**smyd1b, Histone methyltransferase SmyD1b in Danio rerio**

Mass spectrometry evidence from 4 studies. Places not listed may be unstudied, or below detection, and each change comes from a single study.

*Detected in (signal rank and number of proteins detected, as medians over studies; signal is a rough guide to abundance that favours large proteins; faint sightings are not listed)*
• ventricle: no. 370 of 5000 (1 study)
• atrium: no. 440 of 5300 (1 study)
• larval trunk: no. 900 of 5700 (1 study)
• heart: no. 470 of 1200 (1 study)
• larva: no. 660 of 1300 (1 study)